Title: Streptomyces coelicolor proB – Glutamate 5-kinase

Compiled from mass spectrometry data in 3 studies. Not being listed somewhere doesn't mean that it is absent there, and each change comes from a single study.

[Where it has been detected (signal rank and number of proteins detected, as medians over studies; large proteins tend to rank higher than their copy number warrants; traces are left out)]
- cultured cells [no. 630 of 1900 (2 studies, 440 to 820)]

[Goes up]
- strain 2H1I vs wild type, in Streptomyces coelicolor colonies grown on SFM agar: 2.6-fold (n=3)
- strain 9H1A vs wild type, in Streptomyces coelicolor colonies grown on SFM agar: 1.9-fold (n=3)